# PLXNB2 – Plexin B2, Gallus gallus

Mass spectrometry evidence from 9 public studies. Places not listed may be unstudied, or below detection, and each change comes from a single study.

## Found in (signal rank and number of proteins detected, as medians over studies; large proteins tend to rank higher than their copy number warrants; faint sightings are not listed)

- blood plasma	#270 of 660 (1 study)
- bursa of Fabricius (Gallus gallus with Reticuloendotheliosis virus)	#1200 of 5600 (1 study)
- brain	#1900 of 6300 (1 study)
- chondrogenic micromass culture	#2200 of 5900 (1 study)
- liver	#2100 of 5300 (1 study)
- embryonic fibroblasts	#1600 of 2300 (1 study)
- midbrain	#3600 of 5800 (1 study)

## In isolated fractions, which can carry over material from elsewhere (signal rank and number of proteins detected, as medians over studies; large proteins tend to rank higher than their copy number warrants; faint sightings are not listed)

- pectoralis major muscle, sarcoplasmic reticulum	#250 of 1700 (1 study)

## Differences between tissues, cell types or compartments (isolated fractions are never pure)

- Gallus gallus embryo cells; migrasomes (collagen) vs cell body: 2.5-fold higher (n=3)
- Gallus gallus embryo cells; migrasomes (trypsin) vs cell body: 2.2-fold higher (n=2)